PC 18:1_22:5

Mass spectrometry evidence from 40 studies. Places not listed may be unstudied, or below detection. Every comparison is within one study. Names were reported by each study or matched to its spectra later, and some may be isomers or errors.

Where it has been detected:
  blood plasma (Homo sapiens)  5 studies
  liver (Mus musculus)  4 studies
  MDA-MB-231 cells (Homo sapiens)  3 studies
  left ventricle (Homo sapiens)  2 studies
  MIA PaCa-2 cells (Homo sapiens)  2 studies
  PANC-1 cells (Homo sapiens)  2 studies
  heart (Mus musculus)  2 studies
  skeletal muscle (Mus musculus)  2 studies
  white adipose tissue (Mus musculus)  2 studies
  bone marrow-derived macrophages (Mus musculus)  2 studies
  right ventricle (Ovis aries)  2 studies
  1771 cells (Canis lupus familiaris)  1 study
  17CM98 cells (Canis lupus familiaris)  1 study
  Abram cells (Canis lupus familiaris)  1 study
  Angus cells (Canis lupus familiaris)  1 study
  Bliley cells (Canis lupus familiaris)  1 study
  C2 cells (Canis lupus familiaris)  1 study
  CML10C2 cells (Canis lupus familiaris)  1 study
  CML6M cells (Canis lupus familiaris)  1 study
  CMT12 cells (Canis lupus familiaris)  1 study
  CMT27 cells (Canis lupus familiaris)  1 study
  CTAC cells (Canis lupus familiaris)  1 study
  Cindy-HSA cells (Canis lupus familiaris)  1 study
  D17 cells (Canis lupus familiaris)  1 study
  DH82 cells (Canis lupus familiaris)  1 study
  Den-HSA cells (Canis lupus familiaris)  1 study
  Gracie cells (Canis lupus familiaris)  1 study
  HMPOS cells (Canis lupus familiaris)  1 study
  Jones cells (Canis lupus familiaris)  1 study
  Kinsey cells (Canis lupus familiaris)  1 study
  McKinley cells (Canis lupus familiaris)  1 study
  Moresco cells (Canis lupus familiaris)  1 study
  Nike cells (Canis lupus familiaris)  1 study
  OS24 cells (Canis lupus familiaris)  1 study
  OSA8 cells (Canis lupus familiaris)  1 study
  PARKS cells (Canis lupus familiaris)  1 study
  SB cells (Canis lupus familiaris)  1 study
  STSA-1 cells (Canis lupus familiaris)  1 study
  Tyler1 cells (Canis lupus familiaris)  1 study
  Tyler2 cells (Canis lupus familiaris)  1 study
  Yamane cells (Canis lupus familiaris)  1 study
  skeletal muscle (Danio rerio)  1 study
  HEK293 cells (Homo sapiens)  1 study
  tongue (Homo sapiens)  1 study
  dedifferentiated liposarcoma cells (Homo sapiens)  1 study
  subcutaneous adipose tissue (Homo sapiens)  1 study
  visceral adipose tissue (Homo sapiens)  1 study
  A375 cells (Homo sapiens)  1 study
  U2OS cells (Homo sapiens)  1 study
  MCF-7 cells (Homo sapiens)  1 study
  T-47D cells (Homo sapiens)  1 study
  A549 cells (Homo sapiens)  1 study
  RCC4 cells (Homo sapiens)  1 study
  C2C12 cells (Mus musculus)  1 study
  adrenal gland (Mus musculus)  1 study
  brown adipose tissue (Mus musculus)  1 study
  ear skin (Mus musculus)  1 study
  eye (Mus musculus)  1 study
  kidney (Mus musculus)  1 study
  small intestine (Mus musculus)  1 study
  testis (Mus musculus)  1 study
  skin (Mus musculus)  1 study
  embryonic fibroblasts (Mus musculus)  1 study
  KPC cells (Mus musculus)  1 study
  NIH-3T3 cells (Mus musculus)  1 study
  CD8+ T cells (Mus musculus)  1 study
  cultured cells (Mycoplasma mycoides)  1 study
  white adipose tissue (Myotis lucifugus)  1 study

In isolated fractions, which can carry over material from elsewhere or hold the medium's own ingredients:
  NIH-3T3 cells, nucleus (Mus musculus)  1 study
  NIH-3T3 cells, membranes (Mus musculus)  1 study

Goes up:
  pansteatitis vs healthy, in males [adipose tissue of wild-caught male Mozambique tilapia from Loskop Dam]: 2.5x (n=9)
  lauric acid-rich diet vs normal chow, both with vehicle [plasma of female mice with experimental autoimmune encephalomyelitis]: 4.6x (n=9)
  TLR3 ligand (48 h) vs untreated [bone marrow-derived macrophages from male C57BL/6J mice]: 1.9x (n=4)
  TLR2 ligand (48 h) vs no ligand, both preloaded with acetylated LDL [bone marrow-derived macrophages from male C57BL/6J mice]: 1.6x (n=4)
  TLR3 ligand (24 h) vs untreated [bone marrow-derived macrophages differentiated in culture from C57BL/6J mice]: 1.7x (n=4)
  TLR3 ligand (48 h) vs untreated [bone marrow-derived macrophages differentiated in culture from C57BL/6J mice]: 1.7x (n=4)
  TLR3 ligand (48 h) vs untreated, wild type [bone marrow-derived macrophages from C57BL/6J mice]: 2.1x (n=3)
  TLR3 ligand (48 h) vs untreated [bone marrow-derived macrophages from C57BL/6J mice]: 2x (n=4)
  TLR4 ligand (48 h) vs untreated, in MyD88 knockout [bone marrow-derived macrophages from C57BL/6J mice]: 1.5x (n=4)
  TLR3 ligand vs untreated [bone marrow-derived macrophages from C57BL/6J mice, wild-type]: 2.1x (n=4)
  Fads2 knockout vs wild type [liver of 8-10 week old male C57BL/6J mice]: 1.7x (n=3)
  chronic 10% CCl4 vs olive oil control [liver of adult male mice]: 2.2x (n=6)
  radioresistant vs parental cells [human MDA-MB-231 breast cancer cells]: 1.5x (n=5)
  valinomycin (10 µM, 48 h) vs vehicle [(peri)nuclear fraction of mouse NIH-3T3 fibroblasts]: 1.6x (n=3)
  valinomycin (10 µM, 48 h) vs vehicle [non-nuclear membrane fraction of mouse NIH-3T3 fibroblasts]: 1.7x (n=3)
  Fads2 knockout vs wild type [skeletal muscle of 8-10 week old male C57BL/6J mice]: 1.8x (n=3)

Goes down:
  TLR7 ligand (48 h) vs untreated [bone marrow-derived macrophages from male C57BL/6J mice]: 1.6x (n=4)
  TLR4 ligand plus interferon-gamma vs untreated, in IFNAR knockout cells [bone marrow-derived macrophages from C57BL/6J mice, IFNAR knockout]: 1.8x (n=4)
  phosphoethanolamine (3 days) vs control medium [activated OT-I CD8+ T cells from mice expanded in culture]: 1.6x (n=5)
  phosphoethanolamine (5 days) vs control medium [activated OT-I CD8+ T cells from mice expanded in culture]: 1.6x (n=5)
  Scd1-defective (Scd1 ab-2J) vs wild type [liver of 6-week-old male C57BL/6J mice]: 2.6x (n=5)
  Zeb1 stable knockdown vs shCtrl control [human MDA-MB-231 breast cancer cells]: 1.9x (n=9)
  Fads2 knockout vs wild type [testis of 8-10 week old male C57BL/6J mice]: 6.5x (n=3)
  dimerizer (24 h) vs untreated [human U2OS osteosarcoma cells expressing Dmr-PERK]: 1.5x (n=3)